== Danio rerio palm2 (paralemmin 2) [A0A0R4ISM7] ==

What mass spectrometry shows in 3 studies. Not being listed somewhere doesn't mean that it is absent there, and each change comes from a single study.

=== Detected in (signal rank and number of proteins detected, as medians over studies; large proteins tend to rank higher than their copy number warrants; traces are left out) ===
ventricle [rank 280 of 5000 (1 study)]
atrium [rank 360 of 5300 (1 study)]
larval trunk [rank 3300 of 5700 (1 study)]

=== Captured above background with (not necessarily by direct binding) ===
half-decellularized vs native whole ventricles [ventricles of adult zebrafish hearts]: quantified only in half decellularized (n=3)